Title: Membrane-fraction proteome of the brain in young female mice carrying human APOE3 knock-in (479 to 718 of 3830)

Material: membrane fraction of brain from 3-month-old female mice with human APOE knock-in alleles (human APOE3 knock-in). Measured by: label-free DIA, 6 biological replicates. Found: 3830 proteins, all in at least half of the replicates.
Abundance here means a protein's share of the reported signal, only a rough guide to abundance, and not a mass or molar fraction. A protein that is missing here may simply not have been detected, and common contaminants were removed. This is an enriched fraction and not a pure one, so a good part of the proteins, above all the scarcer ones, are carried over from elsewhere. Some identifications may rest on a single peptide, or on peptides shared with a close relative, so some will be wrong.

479. Cacnb3 – Voltage-dependent L-type calcium channel subunit beta-3 [P54285]: 0.03%, known location: cytoplasm
480. Cntnap1 – Contactin-associated protein 1 [O54991]: 0.03%, known location: membrane and cell junction
481. Rpl7 – Large ribosomal subunit protein uL30 [P14148]: 0.03%, known location: cytoplasm
482. Tagln3 – Transgelin-3 [Q9R1Q8]: 0.03%
483. Vcp – Transitional endoplasmic reticulum ATPase [Q01853]: 0.03%, known location: cytoplasm and cytosol
484. Cd81 – CD81 antigen [P35762]: 0.03%, known location: cell membrane and basolateral cell membrane
485. Gprin1 – G protein-regulated inducer of neurite outgrowth 1 [Q3UNH4]: 0.03%, known location: cell membrane and cell projection
486. Gdap1l1 – Ganglioside-induced differentiation-associated protein 1-like 1 [Q8VE33]: 0.03%
487. Lmna – Prelamin-A/C [P48678]: 0.03%, known location: nucleus and nucleoplasm
488. Cacna2d1 – Voltage-dependent calcium channel subunit alpha-2/delta-1 [O08532]: 0.03%, known location: membrane and cell membrane
489. Snrpd3 – Small nuclear ribonucleoprotein Sm D3 [P62320]: 0.03%, known location: cytoplasm and cytosol
490. Lsamp – Limbic system-associated membrane protein [Q8BLK3]: 0.03%, known location: cell membrane
491. Arpc2 – Actin-related protein 2/3 complex subunit 2 [Q9CVB6]: 0.03%, known location: cytoplasm and cytoskeleton
492. Rpl4 – Large ribosomal subunit protein uL4 [Q9D8E6]: 0.03%, known location: cytoplasm
493. Opalin – Opalin [Q7M750]: 0.03%, known location: cell membrane
494. Rps7 – Small ribosomal subunit protein eS7 [P62082]: 0.03%, known location: cytoplasm and cytoskeleton
495. Rhog – Rho-related GTP-binding protein RhoG [P84096]: 0.03%, known location: cell membrane
496. C1qbp – Complement component 1 Q subcomponent-binding protein, mitochondrial [O35658]: 0.03%, known location: mitochondrion and nucleus
497. Ubb – Polyubiquitin-B [P0CG49]: 0.029%, known location: cytoplasm and nucleus
498. Kcna1 – Potassium voltage-gated channel subfamily A member 1 [P16388]: 0.029%, known location: cell membrane and cell projection
499. Pygb – Glycogen phosphorylase, brain form [Q8CI94]: 0.029%
500. Maoa – Amine oxidase [flavin-containing] A [Q64133]: 0.029%, known location: mitochondrion
501. Dnajc5 – DnaJ homolog subfamily C member 5 [P60904]: 0.029%, known location: cytoplasm and cytosol
502. Pvalb – Parvalbumin alpha [P32848]: 0.029%
503. Ncam2 – Neural cell adhesion molecule 2 [O35136]: 0.029%, known location: cell membrane
504. Cox6c – Cytochrome c oxidase subunit 6C [Q9CPQ1]: 0.029%, known location: mitochondrion
505. Ddx39b – Spliceosome RNA helicase Ddx39b [Q9Z1N5]: 0.029%, known location: nucleus and cytoplasm
506. Stip1 – Stress-induced-phosphoprotein 1 [Q60864]: 0.029%, known location: cytoplasm and nucleus
507. Ywhaq – 14-3-3 protein theta [P68254]: 0.029%, known location: cytoplasm
508. Rap2b – Ras-related protein Rap-2b [P61226]: 0.029%, known location: recycling endosome membrane
509. Sccpdh – Saccharopine dehydrogenase-like oxidoreductase [Q8R127]: 0.029%
510. Cdh13 – Cadherin-13 [Q9WTR5]: 0.029%, known location: cell membrane and cytoplasm
511. Septin11 – Septin-11 [Q8C1B7]: 0.029%, known location: cytoplasm and cytoskeleton
512. Gna13 – Guanine nucleotide-binding protein subunit alpha-13 [P27601]: 0.029%, known location: membrane and melanosome
513. Myl12b – Myosin regulatory light chain 12B [Q3THE2]: 0.029%
514. Gap43 – Neuromodulin [P06837]: 0.029%, known location: cell membrane and cell projection
515. Dbn1 – Drebrin [Q9QXS6]: 0.029%, known location: cytoplasm and cell projection
516. Mtco1 – Cytochrome c oxidase subunit 1 [P00397]: 0.028%, known location: mitochondrion
517. Mtnd5 – NADH-ubiquinone oxidoreductase chain 5 [P03921]: 0.028%, known location: mitochondrion
518. Cadm2 – Cell adhesion molecule 2 [Q8BLQ9]: 0.028%, known location: cell membrane and synapse
519. Cct4 – T-complex protein 1 subunit delta [P80315]: 0.028%, known location: cytoplasm and melanosome
520. Rbmxl1 – RNA binding motif protein, X-linked-like-1 [Q91VM5]: 0.028%, known location: nucleus
521. Atp6v1g2 – V-type proton ATPase subunit G 2 [Q9WTT4]: 0.028%, known location: melanosome and cytoplasmic vesicle
522. Ppp1ca – Serine/threonine-protein phosphatase PP1-alpha catalytic subunit [P62137]: 0.028%, known location: cytoplasm and nucleus
523. Prkcb – Protein kinase C beta type [P68404]: 0.028%, known location: cytoplasm and nucleus
524. Chchd3 – MICOS complex subunit Mic19 [Q9CRB9]: 0.028%, known location: mitochondrion and cytoplasm
525. Atp6ap1 – V-type proton ATPase subunit S1 [Q9R1Q9]: 0.028%, known location: endoplasmic reticulum and cytoplasmic vesicle
526. Psd – PH and SEC7 domain-containing protein 1 [Q5DTT2]: 0.028%, known location: cell membrane and cell projection
527. Actr1a – Alpha-centractin [P61164]: 0.028%, known location: cytoplasm and cytoskeleton
528. Hnrnpm – Heterogeneous nuclear ribonucleoprotein M [Q9D0E1]: 0.028%, known location: nucleus
529. Srsf5 – Serine/arginine-rich splicing factor 5 [O35326]: 0.028%, known location: nucleus
530. Atp5mj – ATP synthase F(0) complex subunit j, mitochondrial [P56379]: 0.028%, known location: mitochondrion
531. Cyb5r3 – NADH-cytochrome b5 reductase 3 [Q9DCN2]: 0.028%, known location: endoplasmic reticulum and mitochondrion
532. Gda – Guanine deaminase [Q9R111]: 0.028%
533. Hspa4l – Heat shock 70 kDa protein 4L [P48722]: 0.028%, known location: cytoplasm and nucleus
534. Cdipt – CDP-diacylglycerol--inositol 3-phosphatidyltransferase [Q8VDP6]: 0.028%, known location: endoplasmic reticulum and cell membrane
535. Gng2 – Guanine nucleotide-binding protein G(I)/G(S)/G(O) subunit gamma-2 [P63213]: 0.028%, known location: cell membrane
536. Hint1 – Adenosine 5'-monophosphoramidase HINT1 [P70349]: 0.028%, known location: cytoplasm and nucleus
537. Slc2a3 – Solute carrier family 2, facilitated glucose transporter member 3 [P32037]: 0.027%, known location: cell membrane and perikaryon
538. Rap1a – Ras-related protein Rap-1A [P62835]: 0.027%, known location: cell membrane and cell junction
539. Hsd17b12 – Very-long-chain 3-oxoacyl-CoA reductase [O70503]: 0.027%, known location: endoplasmic reticulum
540. Gstp1 – Glutathione S-transferase P 1 [P19157]: 0.027%, known location: cytoplasm and mitochondrion
541. Srsf7 – Serine/arginine-rich splicing factor 7 [Q8BL97]: 0.027%, known location: nucleus and cytoplasm
542. Rpl27 – Large ribosomal subunit protein eL27 [P61358]: 0.027%, known location: cytoplasm and cytosol
543. Rph3a – Rabphilin-3A [P47708]: 0.027%, known location: cytoplasmic vesicle and secretory vesicle
544. Gstm1 – Glutathione S-transferase Mu 1 [P10649]: 0.027%, known location: cytoplasm
545. Echs1 – Enoyl-CoA hydratase, mitochondrial [Q8BH95]: 0.027%, known location: mitochondrion
546. Rpl6 – Large ribosomal subunit protein eL6 [P47911]: 0.027%, known location: cytoplasm and cytosol
547. Pfkm – ATP-dependent 6-phosphofructokinase, muscle type [P47857]: 0.027%, known location: cytoplasm and cell projection
548. Rps14 – Small ribosomal subunit protein uS11 [P62264]: 0.027%, known location: cytoplasm and nucleus
549. Rps10 – Small ribosomal subunit protein eS10 [P63325]: 0.027%, known location: cytoplasm and nucleus
550. Ywhab – 14-3-3 protein beta/alpha [Q9CQV8]: 0.027%, known location: cytoplasm and melanosome
551. Mtnd4 – NADH-ubiquinone oxidoreductase chain 4 [P03911]: 0.027%, known location: mitochondrion
552. Ppib – Peptidyl-prolyl cis-trans isomerase B [P24369]: 0.027%, known location: endoplasmic reticulum and melanosome
553. Adam23 – Disintegrin and metalloproteinase domain-containing protein 23 [Q9R1V7]: 0.027%, known location: cell membrane and secreted
554. Tmpo – Lamina-associated polypeptide 2, isoforms beta/delta/epsilon/gamma [Q61029]: 0.027%, known location: nucleus and chromosome
555. Dnm1l – Dynamin-1-like protein [Q8K1M6]: 0.027%, known location: cytoplasm and cytosol
556. Nono – Non-POU domain-containing octamer-binding protein [Q99K48]: 0.027%, known location: nucleus and nucleolus
557. Hsd17b10 – 3-hydroxyacyl-CoA dehydrogenase type-2 [O08756]: 0.027%, known location: mitochondrion
558. Lrrc4b – Leucine-rich repeat-containing protein 4B [P0C192]: 0.027%, known location: membrane and presynaptic cell membrane
559. Tmod2 – Tropomodulin-2 [Q9JKK7]: 0.027%, known location: cytoplasm and cytoskeleton
560. Dmtn – Dematin [Q9WV69]: 0.027%, known location: cytoplasm and cytosol
561. Tubal3 – Tubulin alpha chain-like 3 [Q3UX10]: 0.027%, known location: cytoplasm and cytoskeleton
562. Erc2 – ERC protein 2 [Q6PH08]: 0.026%, known location: cytoplasm and synapse
563. Cplx2 – Complexin-2 [P84086]: 0.026%, known location: cytoplasm and cytosol
564. Synj1 – Synaptojanin-1 [Q8CHC4]: 0.026%, known location: cytoplasm and perinuclear region
565. Etfb – Electron transfer flavoprotein subunit beta [Q9DCW4]: 0.026%, known location: mitochondrion
566. Gpr158 – Metabotropic glycine receptor [Q8C419]: 0.026%, known location: cell membrane and postsynaptic cell membrane
567. Plcb1 – 1-phosphatidylinositol 4,5-bisphosphate phosphodiesterase beta-1 [Q9Z1B3]: 0.026%, known location: nucleus and cytoplasm
568. Aifm1 – Apoptosis-inducing factor 1, mitochondrial [Q9Z0X1]: 0.026%, known location: mitochondrion and cytoplasm
569. Ppp1r7 – Protein phosphatase 1 regulatory subunit 7 [Q3UM45]: 0.026%, known location: nucleus
570. Ilf3 – Interleukin enhancer-binding factor 3 [Q9Z1X4]: 0.026%, known location: nucleus and nucleolus
571. Cttn – Src substrate cortactin [Q60598]: 0.026%, known location: cytoplasm and cytoskeleton
572. Pacsin1 – Protein kinase C and casein kinase substrate in neurons protein 1 [Q61644]: 0.026%, known location: cytoplasm and cell projection
573. Rgs7 – Regulator of G-protein signaling 7 [O54829]: 0.026%, known location: cytoplasm and cytosol
574. Elavl1 – ELAV-like protein 1 [P70372]: 0.026%, known location: cytoplasm and nucleus
575. Mpc2 – Mitochondrial pyruvate carrier 2 [Q9D023]: 0.026%, known location: mitochondrion
576. Ncdn – Neurochondrin [Q9Z0E0]: 0.026%, known location: cytoplasm and cytosol
577. Rab6a – Ras-related protein Rab-6A [P35279]: 0.026%, known location: Golgi and cytoplasmic vesicle
578. Nckap1 – Nck-associated protein 1 [P28660]: 0.026%, known location: cell membrane and cell projection
579. Ppp1r9b – Neurabin-2 [Q6R891]: 0.026%, known location: cytoplasm and cytoskeleton
580. Sfpq – Splicing factor, proline- and glutamine-rich [Q8VIJ6]: 0.026%, known location: nucleus and cytoplasm
581. Adcy5 – Adenylate cyclase type 5 [P84309]: 0.025%, known location: cell membrane and cell projection
582. Slc24a2 – Sodium/potassium/calcium exchanger 2 [Q8BUN9]: 0.025%, known location: cell membrane
583. Phgdh – D-3-phosphoglycerate dehydrogenase [Q61753]: 0.025%
584. Srsf1 – Serine/arginine-rich splicing factor 1 [Q6PDM2]: 0.025%, known location: cytoplasm and nucleus
585. Vamp1 – Vesicle-associated membrane protein 1 [Q62442]: 0.025%, known location: cytoplasmic vesicle and secretory vesicle
586. Cct3 – T-complex protein 1 subunit gamma [P80318]: 0.025%, known location: cytoplasm
587. Apc2 – Adenomatous polyposis coli protein 2 [Q9Z1K7]: 0.025%, known location: cytoplasm and cytoskeleton
588. Mtch1 – Mitochondrial carrier homolog 1 [Q791T5]: 0.025%, known location: mitochondrion
589. Gria2 – Glutamate receptor 2 [P23819]: 0.025%, known location: cell membrane and postsynaptic cell membrane
590. Mtatp8 – ATP synthase F(0) complex subunit 8 [P03930]: 0.025%, known location: mitochondrion
591. Prkacb – cAMP-dependent protein kinase catalytic subunit beta [P68181]: 0.025%, known location: cytoplasm and cell membrane
592. Tmem33 – Transmembrane protein 33 [Q9CR67]: 0.025%, known location: endoplasmic reticulum and melanosome
593. Rpl11 – Large ribosomal subunit protein uL5 [Q9CXW4]: 0.025%, known location: nucleus and nucleolus
594. Dpp10 – Inactive dipeptidyl peptidase 10 [Q6NXK7]: 0.025%, known location: cell membrane
595. Vat1 – Synaptic vesicle membrane protein VAT-1 homolog [Q62465]: 0.025%, known location: cytoplasm and mitochondrion
596. Afg3l2 – Mitochondrial inner membrane m-AAA protease component AFG3L2 [Q8JZQ2]: 0.025%, known location: mitochondrion
597. Slc30a3 – Probable proton-coupled zinc antiporter SLC30A3 [P97441]: 0.025%, known location: cytoplasmic vesicle and secretory vesicle
598. Gpi – Glucose-6-phosphate isomerase [P06745]: 0.025%, known location: cytoplasm and secreted
599. Actr1b – Beta-centractin [Q8R5C5]: 0.025%, known location: cytoplasm and cytoskeleton
600. Clta – Clathrin light chain A [O08585]: 0.025%, known location: cytoplasmic vesicle membrane and membrane
601. Anks1b – Ankyrin repeat and sterile alpha motif domain-containing protein 1B [Q8BIZ1]: 0.024%, known location: cytoplasm and nucleus
602. Cds2 – Phosphatidate cytidylyltransferase 2 [Q99L43]: 0.024%, known location: endoplasmic reticulum
603. Srcin1 – SRC kinase signaling inhibitor 1 [Q9QWI6]: 0.024%, known location: cytoplasm and cytoskeleton
604. Rack1 – Small ribosomal subunit protein RACK1 [P68040]: 0.024%, known location: cell membrane and cytoplasm
605. Bsg – Basigin [P18572]: 0.024%, known location: cell membrane and photoreceptor inner segment
606. Hnrnpul2 – Heterogeneous nuclear ribonucleoprotein U-like protein 2 [Q00PI9]: 0.024%, known location: nucleus
607. Cct8 – T-complex protein 1 subunit theta [P42932]: 0.024%, known location: cytoplasm and cytoskeleton
608. Grid2 – Glutamate receptor ionotropic, delta-2 [Q61625]: 0.024%, known location: postsynaptic cell membrane
609. Kcnab2 – Voltage-gated potassium channel subunit beta-2 [P62482]: 0.024%, known location: cytoplasm and membrane
610. Prrt2 – Proline-rich transmembrane protein 2 [E9PUL5]: 0.024%, known location: cell membrane and presynaptic cell membrane
611. Rps6 – Small ribosomal subunit protein eS6 [P62754]: 0.024%, known location: cytoplasm and nucleus
612. Uba1 – Ubiquitin-like modifier-activating enzyme 1 [Q02053]: 0.024%, known location: cytoplasm and mitochondrion
613. Lin7c – Protein lin-7 homolog C [O88952]: 0.024%, known location: cell membrane and basolateral cell membrane
614. Rhob – Rho-related GTP-binding protein RhoB [P62746]: 0.024%, known location: late endosome membrane and cell membrane
615. Adam22 – Disintegrin and metalloproteinase domain-containing protein 22 [Q9R1V6]: 0.024%, known location: cell membrane and cell projection
616. Hcn2 – Potassium/sodium hyperpolarization-activated cyclic nucleotide-gated channel 2 [O88703]: 0.024%, known location: cell membrane
617. Rpl26 – Large ribosomal subunit protein uL24 [P61255]: 0.024%, known location: cytoplasm
618. Tmem11 – Transmembrane protein 11, mitochondrial [Q8BK08]: 0.024%, known location: mitochondrion
619. Gng3 – Guanine nucleotide-binding protein G(I)/G(S)/G(O) subunit gamma-3 [P63216]: 0.024%, known location: cell membrane
620. Ctnnb1 – Catenin beta-1 [Q02248]: 0.024%, known location: cytoplasm and nucleus
621. Gria1 – Glutamate receptor 1 [P23818]: 0.024%, known location: cell membrane and endoplasmic reticulum
622. Dclk1 – Serine/threonine-protein kinase DCLK1 [Q9JLM8]: 0.024%
623. Vps35 – Vacuolar protein sorting-associated protein 35 [Q9EQH3]: 0.024%, known location: cytoplasm and membrane
624. Agk – Acylglycerol kinase, mitochondrial [Q9ESW4]: 0.024%, known location: mitochondrion
625. Dlg1 – Disks large homolog 1 [Q811D0]: 0.024%, known location: cell membrane and basolateral cell membrane
626. Actr3 – Actin-related protein 3 [Q99JY9]: 0.023%, known location: cytoplasm and cytoskeleton
627. Atl1 – Atlastin-1 [Q8BH66]: 0.023%, known location: endoplasmic reticulum and Golgi
628. Rpl12 – Large ribosomal subunit protein uL11 [P35979]: 0.023%, known location: cytoplasm
629. Ndufv3 – NADH dehydrogenase [ubiquinone] flavoprotein 3, mitochondrial [Q8BK30]: 0.023%, known location: mitochondrion
630. Arl6ip5 – PRA1 family protein 3 [Q8R5J9]: 0.023%, known location: endoplasmic reticulum and cell membrane
631. Rps13 – Small ribosomal subunit protein uS15 [P62301]: 0.023%, known location: cytoplasm and nucleus
632. Csrp1 – Cysteine and glycine-rich protein 1 [P97315]: 0.023%, known location: nucleus
633. Hspa2 – Heat shock-related 70 kDa protein 2 [P17156]: 0.023%, known location: cytoplasm and cytoskeleton
634. Fxyd7 – FXYD domain-containing ion transport regulator 7 [P59648]: 0.023%, known location: cell membrane
635. Ca2 – Carbonic anhydrase 2 [P00920]: 0.023%, known location: cytoplasm and cell membrane
636. Coro1c – Coronin-1C [Q9WUM4]: 0.023%, known location: cell membrane and cell projection
637. Ap1b1 – AP-1 complex subunit beta-1 [O35643]: 0.023%, known location: cytoplasmic vesicle and clathrin-coated vesicle membrane
638. Cand1 – Cullin-associated NEDD8-dissociated protein 1 [Q6ZQ38]: 0.023%, known location: cytoplasm and nucleus
639. Snrpe – Small nuclear ribonucleoprotein E [P62305]: 0.023%, known location: cytoplasm and cytosol
640. Pabpc1 – Polyadenylate-binding protein 1 [P29341]: 0.023%, known location: cytoplasm and stress granule
641. Hpcal4 – Hippocalcin-like protein 4 [Q8BGZ1]: 0.023%
642. Rpl17 – Large ribosomal subunit protein uL22 [Q9CPR4]: 0.023%, known location: cytoplasm
643. Lgi3 – Leucine-rich repeat LGI family member 3 [Q8K406]: 0.023%, known location: secreted and cytoplasmic vesicle
644. Cnrip1 – CB1 cannabinoid receptor-interacting protein 1 [Q5M8N0]: 0.023%
645. Gk – Glycerol kinase [Q64516]: 0.023%, known location: mitochondrion and nucleus
646. Syncrip – Heterogeneous nuclear ribonucleoprotein Q [Q7TMK9]: 0.023%, known location: nucleus and nucleoplasm
647. Phf24 – PHD finger protein 24 [Q80TL4]: 0.023%
648. Cdh2 – Cadherin-2 [P15116]: 0.023%, known location: cell membrane and sarcolemma
649. Mpp2 – MAGUK p55 subfamily member 2 [Q9WV34]: 0.023%, known location: cell projection and dendrite
650. Aak1 – AP2-associated protein kinase 1 [Q3UHJ0]: 0.023%, known location: cell membrane and membrane
651. Npm1 – Nucleophosmin [Q61937]: 0.023%, known location: nucleus and nucleolus
652. Col4a2 – Collagen alpha-2(IV) chain [P08122]: 0.023%, known location: secreted and extracellular space
653. Lmnb1 – Lamin-B1 [P14733]: 0.023%, known location: nucleus
654. Mapk9 – Mitogen-activated protein kinase 9 [Q9WTU6]: 0.022%, known location: cytoplasm and nucleus
655. Dctn2 – Dynactin subunit 2 [Q99KJ8]: 0.022%, known location: cytoplasm and cytoskeleton
656. Scamp5 – Secretory carrier-associated membrane protein 5 [Q9JKD3]: 0.022%, known location: cell membrane and Golgi
657. Slc44a1 – Choline transporter-like protein 1 [Q6X893]: 0.022%, known location: cell membrane and mitochondrion
658. Psd3 – PH and SEC7 domain-containing protein 3 [Q2PFD7]: 0.022%, known location: cell membrane and cell projection
659. Map4 – Microtubule-associated protein 4 [P27546]: 0.022%, known location: cytoplasm and cytoskeleton
660. Hdgfl3 – Hepatoma-derived growth factor-related protein 3 [Q9JMG7]: 0.022%, known location: nucleus
661. Vapb – Vesicle-associated membrane protein-associated protein B [Q9QY76]: 0.022%, known location: endoplasmic reticulum
662. Rpl10a – Large ribosomal subunit protein uL1 [P53026]: 0.022%, known location: cytoplasm
663. Kcna2 – Potassium voltage-gated channel subfamily A member 2 [P63141]: 0.022%, known location: cell membrane and membrane
664. Cmas – N-acylneuraminate cytidylyltransferase [Q99KK2]: 0.022%, known location: nucleus
665. Arl8a – ADP-ribosylation factor-like protein 8A [Q8VEH3]: 0.022%, known location: late endosome membrane and lysosome
666. Kalrn – Kalirin [A2CG49]: 0.022%, known location: cytoplasm and cytoskeleton
667. Pcbp1 – Poly(rC)-binding protein 1 [P60335]: 0.022%, known location: nucleus and cytoplasm
668. Gdi2 – Rab GDP dissociation inhibitor beta [Q61598]: 0.022%, known location: cytoplasm and membrane
669. Skp1 – S-phase kinase-associated protein 1 [Q9WTX5]: 0.022%
670. Kctd12 – BTB/POZ domain-containing protein KCTD12 [Q6WVG3]: 0.022%, known location: presynaptic cell membrane and postsynaptic cell membrane
671. Ndrg1 – Protein NDRG1 [Q62433]: 0.022%, known location: cytoplasm and cytosol
672. Actn4 – Alpha-actinin-4 [P57780]: 0.022%, known location: nucleus and cytoplasm
673. L1cam – Neural cell adhesion molecule L1 [P11627]: 0.022%, known location: cell membrane and cell projection
674. Dhx9 – ATP-dependent RNA helicase A [O70133]: 0.022%, known location: nucleus and nucleoplasm
675. Tkt – Transketolase [P40142]: 0.022%
676. Rufy3 – Protein RUFY3 [Q9D394]: 0.022%, known location: cytoplasm and endomembrane system
677. Git1 – ARF GTPase-activating protein GIT1 [Q68FF6]: 0.022%, known location: cytoplasm and presynapse
678. Fam162a – Protein FAM162A [Q9D6U8]: 0.022%, known location: mitochondrion
679. Slc1a4 – Neutral amino acid transporter A [O35874]: 0.022%, known location: membrane and melanosome
680. Nlgn2 – Neuroligin-2 [Q69ZK9]: 0.021%, known location: cell membrane and postsynaptic cell membrane
681. Icam5 – Intercellular adhesion molecule 5 [Q60625]: 0.021%, known location: membrane
682. Rab18 – Ras-related protein Rab-18 [P35293]: 0.021%, known location: endoplasmic reticulum and Golgi
683. Hdgf – Hepatoma-derived growth factor [P51859]: 0.021%, known location: nucleus and cytoplasm
684. Camkv – CaM kinase-like vesicle-associated protein [Q3UHL1]: 0.021%, known location: cell membrane and cytoplasmic vesicle membrane
685. Pfkp – ATP-dependent 6-phosphofructokinase, platelet type [Q9WUA3]: 0.021%, known location: cytoplasm
686. Tardbp – TAR DNA-binding protein 43 [Q921F2]: 0.021%, known location: nucleus and cytoplasm
687. Coro1a – Coronin-1A [O89053]: 0.021%, known location: cytoplasm and cytoskeleton
688. Mcu – Calcium uniporter protein, mitochondrial [Q3UMR5]: 0.021%, known location: mitochondrion
689. Gnai3 – Guanine nucleotide-binding protein G(i) subunit alpha-3 [Q9DC51]: 0.021%, known location: cytoplasm and cell membrane
690. Rab1b – Ras-related protein Rab-1B [Q9D1G1]: 0.021%, known location: cytoplasm and membrane
691. Rps2 – Small ribosomal subunit protein uS5 [P25444]: 0.021%, known location: cytoplasm and nucleus
692. Kif2a – Kinesin-like protein KIF2A [P28740]: 0.021%, known location: cytoplasm and cytoskeleton
693. Aldh2 – Aldehyde dehydrogenase, mitochondrial [P47738]: 0.021%, known location: mitochondrion
694. Abi2 – Abl interactor 2 [P62484]: 0.021%, known location: cell projection and lamellipodium
695. Ndufb9 – NADH dehydrogenase [ubiquinone] 1 beta subcomplex subunit 9 [Q9CQJ8]: 0.021%, known location: mitochondrion
696. Lonp1 – Lon protease homolog, mitochondrial [Q8CGK3]: 0.021%, known location: mitochondrion
697. Marcks – Myristoylated alanine-rich C-kinase substrate [P26645]: 0.021%, known location: cell membrane and cytoplasm
698. Bbs1 – BBSome complex member BBS1 [Q3V3N7]: 0.021%, known location: cell projection and cilium membrane
699. Pdxk – Pyridoxal kinase [Q8K183]: 0.021%, known location: cytoplasm and cytosol
700. Epb41l2 – Band 4.1-like protein 2 [O70318]: 0.021%, known location: cytoplasm and cytoskeleton
701. Rpl7a – Large ribosomal subunit protein eL8 [P12970]: 0.021%, known location: cytoplasm
702. Rpl5 – Large ribosomal subunit protein uL18 [P47962]: 0.021%, known location: cytoplasm and nucleus
703. Hspa4 – Heat shock 70 kDa protein 4 [Q61316]: 0.021%, known location: cytoplasm
704. Eef1g – Elongation factor 1-gamma [Q9D8N0]: 0.021%
705. Myo18a – Unconventional myosin-XVIIIa [Q9JMH9]: 0.021%, known location: Golgi and cytoplasm
706. Nherf1 – Na(+)/H(+) exchange regulatory cofactor NHE-RF1 [P70441]: 0.021%, known location: cytoplasm and apical cell membrane
707. Park7 – Parkinson disease protein 7 homolog [Q99LX0]: 0.021%, known location: cell membrane and cytoplasm
708. Rab27b – Ras-related protein Rab-27B [Q99P58]: 0.02%, known location: membrane and late endosome
709. Abi1 – Abl interactor 1 [Q8CBW3]: 0.02%, known location: cytoplasm and nucleus
710. Stxbp2 – Syntaxin-binding protein 2 [Q64324]: 0.02%
711. Rap2a – Ras-related protein Rap-2a [Q80ZJ1]: 0.02%, known location: midbody and cell projection
712. Mecp2 – Methyl-CpG-binding protein 2 [Q9Z2D6]: 0.02%, known location: nucleus
713. Kctd16 – BTB/POZ domain-containing protein KCTD16 [Q5DTY9]: 0.02%, known location: presynaptic cell membrane and postsynaptic cell membrane
714. Pcbp2 – Poly(rC)-binding protein 2 [Q61990]: 0.02%, known location: nucleus and cytoplasm
715. Macroh2a2 – Core histone macro-H2A.2 [Q8CCK0]: 0.02%, known location: nucleus and chromosome
716. S100b – Protein S100-B [P50114]: 0.02%, known location: cytoplasm and nucleus
717. Rpn1 – Dolichyl-diphosphooligosaccharide--protein glycosyltransferase subunit 1 [Q91YQ5]: 0.02%, known location: endoplasmic reticulum
718. Grin1 – Glutamate receptor ionotropic, NMDA 1 [P35438]: 0.02%, known location: cell membrane and postsynaptic cell membrane